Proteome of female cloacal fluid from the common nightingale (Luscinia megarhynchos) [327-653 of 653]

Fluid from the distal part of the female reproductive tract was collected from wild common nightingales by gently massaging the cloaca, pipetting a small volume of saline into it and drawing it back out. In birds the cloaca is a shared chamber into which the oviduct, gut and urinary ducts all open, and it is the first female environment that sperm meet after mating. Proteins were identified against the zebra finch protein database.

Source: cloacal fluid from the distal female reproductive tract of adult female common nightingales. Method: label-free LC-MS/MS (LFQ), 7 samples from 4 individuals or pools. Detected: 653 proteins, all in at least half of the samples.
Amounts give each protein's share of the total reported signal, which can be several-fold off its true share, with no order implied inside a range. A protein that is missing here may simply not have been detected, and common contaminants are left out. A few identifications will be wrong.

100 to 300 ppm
symbol,name
A0A674G8E2,Ubiquitin-like domain-containing protein
A0A674GDD5,Endophilin-A2
A0A674GMH4,Stress-induced-phosphoprotein 1
A0A674H2L7,Protein-glutamine gamma-glutamyltransferase K
A0A674HAS7,Poly(rC)-binding protein 2
A0A674HHI9,Dynein light chain roadblock
A0A674HRI3,Procollagen C-endopeptidase enhancer
A2M,Alpha-2-macroglobulin
ACLY,ATP-citrate synthase
ACTR1A,Actin related protein 1A
AGR2,"Anterior gradient 2, protein disulphide isomerase family member"
AHCY,adenosylhomocysteinase
ARPC5L,Actin-related protein 2/3 complex subunit 5
ARPP19,cAMP-regulated phosphoprotein 19
ATP5F1D,"ATP synthase F(1) complex subunit delta, mitochondrial"
ATP5PD,"ATP synthase subunit d, mitochondrial"
BTF3L4,Transcription factor BTF3
CAPZA1,F-actin-capping protein subunit alpha
CAST,Calpastatin
CCT2,T-complex protein 1 subunit beta
CCT8,T-complex protein 1 subunit theta
CDC42,Cell division control protein 42 homolog
CFL2,Cofilin 2
COMT,catechol O-methyltransferase
CRABP2,Cellular retinoic acid binding protein 2
CTNND1,Catenin delta 1
CXADR,CXADR Ig-like cell adhesion molecule
DBNL,Drebrin like
EFHD1,EF-hand domain family member D1
EIF1,Eukaryotic translation initiation factor 1
ELOC,Elongin-C
ERH,Enhancer of rudimentary homolog
ERP27,protein disulfide-isomerase
GLOD4,Glyoxalase domain-containing protein 4
GNB4,G protein subunit beta 4
GSS,Glutathione synthetase
HDGF,Heparin binding growth factor
HMGCS1,Hydroxymethylglutaryl-CoA synthase
HSPB1,Heat shock protein beta-1
IDH2,Isocitrate dehydrogenase [NADP]
IDI1,isopentenyl-diphosphate Delta-isomerase
IMPA1,Inositol-1-monophosphatase
LMNB2,Lamin-B2
LOC100218848,Tubulin alpha-5 chain
LOC100219242,N-acyl-aliphatic-L-amino acid amidohydrolase
LOC100222254,"Cytochrome c oxidase subunit 4 isoform 1, mitochondrial"
LOC100222462,"Glutamine amidotransferase-like class 1 domain-containing protein 3A, mitochondrial"
LOC100223548,Transmembrane protease serine
LOC100225248,Chaperonin containing TCP1 subunit 6B
LOC116806757,Large ribosomal subunit protein uL22
LOC121468783,Ubiquitin-like protein NEDD8
LUM,Lumican
MAN2B2,Alpha-mannosidase
MAPK1,Mitogen-activated protein kinase
MEMO1,Protein MEMO1
NCL,Nucleolin
NPEPL1,Aminopeptidase like 1
NUDC,Nuclear migration protein nudC
OAT,Ornithine aminotransferase
OSTF1,Osteoclast-stimulating factor 1
PALLD,Palladin
PDIA4,Protein disulfide-isomerase
POR,NADPH--cytochrome P450 reductase
PPP2R2A,Serine/threonine-protein phosphatase 2A 55 kDa regulatory subunit B
PREP,Prolyl endopeptidase
PSMB1,Proteasome subunit beta
PSMB2,Proteasome subunit beta
QSOX1,Sulfhydryl oxidase
RAB2A,"RAB2A, member RAS onco family"
RBBP4,"RB binding protein 4, chromatin remodeling factor"
RPL12,Large ribosomal subunit protein uL11
RPL15,Ribosomal protein L15
RPL23A,Large ribosomal subunit protein uL23
RPL8,Large ribosomal subunit protein uL2
RPS13,Small ribosomal subunit protein uS15
RPS15A,Small ribosomal subunit protein uS8
RPS18,Small ribosomal subunit protein uS13
RPS19,Ribosomal protein S19
RPS25,40S ribosomal protein S25
RPS26,40S ribosomal protein S26
RPS3A,Small ribosomal subunit protein eS1
RPS5,Small ribosomal subunit protein uS7
RPS7,40S ribosomal protein S7
RTN4,Reticulon
SERPINF1,Serpin family F member 1
SH3BGRL,SH3 domain-binding glutamic acid-rich-like protein 1
SKP1,S-phase kinase-associated protein 1
SRSF1,Serine and arginine rich splicing factor 1
STRAP,Serine-threonine kinase receptor-associated protein
SYNCRIP,Synaptotagmin binding cytoplasmic RNA interacting protein
TJP1,Zona occludens protein 1
TPPP3,Tubulin polymerization-promoting protein family member 3
TRIM29,Tripartite motif-containing protein 29
VAPB,Putative vesicle-associated membrane protein-associated protein B/C variant 3
VDAC1,Non-selective voltage-gated ion channel VDAC1
XPNPEP1,Xaa-Pro aminopeptidase 1

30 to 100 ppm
gene,protein
A0A674GBW5,CDV3 homolog
A0A674GJC8,Creatine kinase M-type
A0A674GUX1,RRM domain-containing protein
A0A674H5Z2,"Trifunctional enzyme subunit beta, mitochondrial"
A0A674H6W5,CAP-Gly domain containing linker protein 1
A0A674HB77,LIM zinc-binding domain-containing protein
A0A674HDS4,Plectin
A0A674HJK4,26S proteasome non-ATPase regulatory subunit 8
A0A674HKK7,"Pyruvate dehydrogenase E1 component subunit beta, mitochondrial"
A0A674HQG9,Elongin-B
A0A674HV98,Nebulin
AACS,Acetoacetyl-CoA synthetase
ABLIM1,Actin binding LIM protein 1
ACAT2,Acetyl-CoA acetyltransferase 2
ACE,Angiotensin-converting enzyme
ACO2,"Aconitate hydratase, mitochondrial"
ACOX1,Acyl-coenzyme A oxidase
AGA,N(4)-(Beta-N-acetylglucosaminyl)-L-asparaginase
AKR1D1,Aldo-keto reductase family 1 member D1
ALDH7A1,Alpha-aminoadipic semialdehyde dehydrogenase
ANXA6,Annexin
AP2B1,AP complex subunit beta
ARF4,ADP-ribosylation factor
ARPC3,Actin-related protein 2/3 complex subunit 3
ATP2A2,Calcium-transporting ATPase
ATP5IF1,"ATPase inhibitor, mitochondrial"
ATP6V1G1,V-type proton ATPase subunit G
BAIAP2,BAR/IMD domain-containing adapter protein 2
BANF1,Barrier-to-autointegration factor
BPNT1,"3'(2'),5'-bisphosphate nucleotidase 1"
BRK1,BRICK1 subunit of SCAR/WAVE actin nucleating complex
CAT,Catalase
CBR1,carbonyl reductase (NADPH)
CCT4,T-complex protein 1 subunit delta
CCT5,T-complex protein 1 subunit epsilon
CCT7,T-complex protein 1 subunit eta
CHMP5,Charged multivesicular body protein 5
CHP1,Calcineurin like EF-hand protein 1
CKB,creatine kinase
CMPK1,UMP-CMP kinase
COPB2,Coatomer subunit beta'
CORO1C,Coronin
CTNNB1,Catenin beta 1
CTRL,Chymotrypsin like
CTTN,Cortactin
DCTN2,Dynactin subunit 2
ECHS1,"Enoyl-CoA hydratase, mitochondrial"
EDF1,Endothelial differentiation related factor 1
EIF1AX,Eukaryotic translation initiation factor 4C
EIF2S1,Eukaryotic translation initiation factor 2 subunit 1
EIF2S2,Eukaryotic translation initiation factor 2 subunit 2
EIF3J,Eukaryotic translation initiation factor 3 subunit J
ENPEP,Aminopeptidase
ENPP7,Ectonucleotide pyrophosphatase/phosphodiesterase 7
ERLIN2,ER lipid raft associated 2
ERP44,Endoplasmic reticulum resident protein 44
FABP6,Fatty acid binding protein 6
FGG,Fibrinogen gamma chain
FUBP1,Far upstream element-binding protein 1
FYCO1,FYVE and coiled-coil domain autophagy adaptor 1
GCLC,Glutamate--cysteine ligase
GDPD2,Glycerophosphodiester phosphodiesterase domain containing 2
GFPT1,glutamine--fructose-6-phosphate transaminase (isomerizing)
GLRX3,Glutaredoxin 3
GLUD1,"Glutamate dehydrogenase 1, mitochondrial"
GYG1,glycogenin glucosyltransferase
H0YV26,Heat shock 70 kDa protein 4L
H0Z1C2,Tight junction protein 2
H0ZP80,Y-box binding protein 3
H1A1T9,IF rod domain-containing protein
H1A455,Methanethiol oxidase
HEBP1,Heme-binding protein 1
HEXA,Beta-hexosaminidase
HMGB3,High mobility group protein B3
HNRNPU,Heterogeneous nuclear ribonucleoprotein U
HPCAL1,Hippocalcin-like protein 1
HPRT1,Hypoxanthine phosphoribosyltransferase
HSPA4,Heat shock 70 kDa protein 4
HSPA9,"Stress-70 protein, mitochondrial"
IMPA2,inositol-phosphate phosphatase
IQGAP2,IQ motif containing GTPase activating protein 2
KARS1,Lysine--tRNA ligase
KPNB1,Karyopherin subunit beta 1
KRT18,Keratin 18
KTN1,Kinectin 1
LASP1,LIM and SH3 domain protein 1
LLGL2,LLGL scribble cell polarity complex component 2
LMNB1,Lamin-B1
LMO7,LIM domain 7
LOC100190440,glutathione transferase
LOC100218918,Digestive cysteine proteinase 1-like
LOC100219261,Cytochrome b-c1 complex subunit 7
LOC100219656,Guanine nucleotide-binding protein G(i) subunit alpha-1
LOC100220117,Serpin B10-like
LOC100221179,Parvalbumin
LOC100223058,Ribosomal protein S10
LOC100224874,Phospholipase A2
LOC100224907,protein-glutamine gamma-glutamyltransferase
LOC100226286,Neurotrimin
LOC100228106,Histamine N-methyltransferase
LOC100232544,Serine protease inhibitor 2.1-like
LSM3,U6 snRNA-associated Sm-like protein LSm3
MANF,Mesencephalic astrocyte derived neurotrophic factor
MAPK14,mitogen-activated protein kinase
MGST1,Microsomal glutathione S-transferase 1
MTAP,S-methyl-5'-thioadenosine phosphorylase
NAP1L4,Nucleosome assembly protein 1 like 4
NDUFV2,"NADH dehydrogenase [ubiquinone] flavoprotein 2, mitochondrial"
NQO2,Ribosyldihydronicotinamide dehydrogenase [quinone]
NUCKS1,Nuclear casein kinase and cyclin dependent kinase substrate 1
NUDT16L1,Tudor-interacting repair regulator protein
OTUB1,Ubiquitin thioesterase
OXCT1,Succinyl-CoA:3-ketoacid-coenzyme A transferase
OXSR1,Serine/threonine-protein kinase OSR1
PA2G4,Proliferation-associated 2G4
PAFAH1B1,Lissencephaly-1 homolog
PAFAH1B2,Platelet-activating factor acetylhydrolase IB subunit alpha2
PCBD1,Pterin-4-alpha-carbinolamine dehydratase
PDAP1,PDGFA associated protein 1
PDCD6,Programmed cell death 6
PDIA6,Protein disulfide-isomerase A6
PFDN1,Prefoldin subunit 1
PGM2,Phosphoglucomutase 2
PLB1,"Phospholipase B1, membrane-associated"
PLEKHA6,Pleckstrin homology domain containing A6
PLPBP,Pyridoxal phosphate homeostasis protein
PPIL1,Peptidyl-prolyl cis-trans isomerase
PSMA2,Proteasome 20S subunit alpha 2
PSMC2,26S proteasome regulatory subunit 7
PSMC3,"Proteasome 26S subunit, ATPase 3"
PSMD11,"Proteasome 26S subunit, non-ATPase 11"
PTPRF,Receptor-type tyrosine-protein phosphatase F
RALA,small monomeric GTPase
RBMX,RNA binding motif protein X-linked
RBP5,Retinol binding protein 5
RNASET2,Ribonuclease T2
RPL10A,Ribosomal protein
RPL13,60S ribosomal protein L13
RPL27,60S ribosomal protein L27
RPL3,Large ribosomal subunit protein uL3
RPL31,Large ribosomal subunit protein eL31
RPL7,Large ribosomal subunit protein uL30
RPL9,Large ribosomal subunit protein uL6
RPS21,Small ribosomal subunit protein eS21
S100A10,Protein S100-A10
SCCPDH,Saccharopine dehydrogenase-like oxidoreductase
SDCBP,Syndecan binding protein
SEPTIN7,Septin
SERBP1,Plasminogen activator inhibitor 1 RNA-binding protein
SFPQ,Splicing factor proline and glutamine rich
SMPDL3A,Sphingomyelin phosphodiesterase acid like 3A
SNRPG,Small nuclear ribonucleoprotein G
SRM,Spermidine synthase
SRSF2,Serine/arginine-rich splicing factor 2
ST13,ST13 Hsp70 interacting protein
TAF15,TATA-box binding protein associated factor 15
TCP1,T-complex protein 1 subunit alpha
TFG,Trafficking from ER to golgi regulator
TPPP,Tubulin polymerization promoting protein
TXNDC12,Thioredoxin domain-containing protein 12
UBE2K,Ubiquitin-conjugating enzyme E2 K
UCHL3,ubiquitinyl hydrolase 1
UGDH,UDP-glucose 6-dehydrogenase
USP5,Ubiquitin carboxyl-terminal hydrolase
VAMP3,V-SNARE coiled-coil homology domain-containing protein
VPS29,Vacuolar protein sorting-associated protein 29
VTN,Vitronectin
WASF2,Wiskott-Aldrich syndrome protein family member
XDH,Xanthine dehydrogenase/oxidase

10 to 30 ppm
symbol,description
A0A674HC83,Chromosome 6 open reading frame 132
ACAA2,Acetyl-CoA acyltransferase 2
ADAM10,Disintegrin and metalloproteinase domain-containing protein 10
ADK,adenosine kinase
ALAD,porphobilinogen synthase
BLVRA,Biliverdin reductase A
C9,Complement component C9
CARS1,"Cysteine--tRNA ligase, cytoplasmic"
CASP7,Caspase 7
CCT3,T-complex protein 1 subunit gamma
CPD,Carboxypeptidase D
DDX3X,RNA helicase
DDX5,DNA polymerase subunit gamma-2
DNPEP,Aspartyl aminopeptidase
DYNC1I2,Cytoplasmic dynein 1 intermediate chain 2
EIF4E,Eukaryotic translation initiation factor 4E
ENGASE,Cytosolic endo-beta-N-acetylglucosaminidase
ETFA,Electron transfer flavoprotein subunit alpha
FNBP1,Formin binding protein 1
G3BP1,G3BP stress granule assembly factor 1
GALE,UDP-glucose 4-epimerase
GNA11,Guanine nucleotide-binding protein subunit alpha
H0YQ25,Glycine--tRNA ligase
HARS1,histidine--tRNA ligase
HYI,Hydroxypyruvate isomerase (putative)
LGALSL,Galectin
LOC100189956,Fumarylacetoacetate hydrolase domain containing 2A
LOC100222960,Endonuclease domain-containing 1 protein-like
LOC100229371,Tubulin alpha chain
LOC101233732,Hexokinase-2
LSP1,Lymphocyte specific protein 1
LZIC,Leucine zipper and CTNNBIP1 domain containing
MACF1,Microtubule actin crosslinking factor 1
METAP2,Methionine aminopeptidase 2
NIBAN1,Niban apoptosis regulator 1
PACSIN2,Protein kinase C and casein kinase substrate in neurons 2
PEPD,Xaa-Pro dipeptidase
PFKP,ATP-dependent 6-phosphofructokinase
PHB1,Prohibitin 1
PPA2,inorganic diphosphatase
PSMB7,Proteasome subunit beta
PSMC5,26S proteasome regulatory subunit 8
PSMD1,26S proteasome non-ATPase regulatory subunit 1
PSMD13,26S proteasome non-ATPase regulatory subunit 13
PSMD3,26S proteasome non-ATPase regulatory subunit 3
RAB11B,small monomeric GTPase
RAB8B,small monomeric GTPase
RAC1,small monomeric GTPase
RPL26L1,Ribosomal protein L26 like 1
RTCB,RNA-splicing ligase RtcB homolog
SLC6A14,Transporter
SLITRK5,SLIT and NTRK like family member 5
SMYD5,Protein-lysine N-trimethyltransferase SMYD5
SNRPB,Small nuclear ribonucleoprotein-associated protein
TMED10,Transmembrane p24 trafficking protein 10
TTLL12,Tubulin tyrosine ligase like 12
TUFT1,Tuftelin 1

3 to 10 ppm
gene or accession,description
GAPVD1,GTPase-activating protein and VPS9 domain-containing protein 1
H0ZW88,"Trifunctional enzyme subunit alpha, mitochondrial"
KIF5B,Kinesin-like protein
LDHB,L-lactate dehydrogenase
SLC25A1,Citrate transport protein